**flot1b (Flotillin), Danio rerio [Q6TH07]**

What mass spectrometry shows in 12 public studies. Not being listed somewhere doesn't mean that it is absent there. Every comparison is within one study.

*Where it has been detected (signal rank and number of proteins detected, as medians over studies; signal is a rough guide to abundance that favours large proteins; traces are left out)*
* sperm | rank 52 of 4700 (1 study)
* testis | rank 110 of 1100 (1 study)
* endothelial cells | rank 230 of 2000 (1 study)
* atrium | rank 540 of 5300 (1 study)
* larval trunk | rank 640 of 5700 (1 study)
* ventricle | rank 630 of 5000 (1 study)
* eye | rank 560 of 2700 (1 study)
* larva | rank 440 of 1300 (1 study)
* heart atrium | rank 440 of 830 (1 study)
* heart | rank 660 of 1200 (1 study)
* PAC2 cells | rank 1900 of 6400 (1 study)
* embryo | rank 1400 of 2700 (2 studies, 400 to 2500)

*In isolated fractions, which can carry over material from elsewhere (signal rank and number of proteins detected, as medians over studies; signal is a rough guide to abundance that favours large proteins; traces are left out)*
* retina photoreceptors, outer segments | rank 220 of 1000 (1 study)

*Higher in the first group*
* day 28 (late stationary phase) vs day 4 (early exponential phase) [zebrafish PAC2 embryonic cell line cultured cells]: 3.8x (n=3)
* day 18 (early stationary phase) vs day 7 (mid-exponential phase) [zebrafish PAC2 embryonic cell line cultured cells]: 2.1x (n=3)